**A0A131XWM5 – putative 3-ketoacyl-coa thiolase mitochondrial in Ixodes ricinus**

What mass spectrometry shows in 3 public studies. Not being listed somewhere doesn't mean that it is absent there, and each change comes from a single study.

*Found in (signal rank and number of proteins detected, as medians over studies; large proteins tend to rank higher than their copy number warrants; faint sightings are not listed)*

• midgut; no. 230 of 800 (3 studies, 94 to 250)

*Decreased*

• 1 day of feeding vs unfed, in midgut of adult female Ixodes ricinus ticks: 2.1× (n=3)
• 3 days of feeding vs unfed, in midgut of adult female Ixodes ricinus ticks: 3.2× (n=3)
• 5 days of feeding vs unfed, in midgut of adult female Ixodes ricinus ticks: 2.8× (n=3)
• 11 days after detachment vs unfed, in midgut of adult female Ixodes ricinus ticks: 5.1× (n=3)